kininogen-1-like (XP_017284608.1), Kryptolebias marmoratus

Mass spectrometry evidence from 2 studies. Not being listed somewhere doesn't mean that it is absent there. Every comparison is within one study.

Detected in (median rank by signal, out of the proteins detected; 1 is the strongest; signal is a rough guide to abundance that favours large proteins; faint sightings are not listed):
• gonad: #74 of 370 (1 study)
• forebrain: #270 of 1200 (1 study)
• brain: #310 of 810 (1 study)
• liver: #470 of 800 (1 study)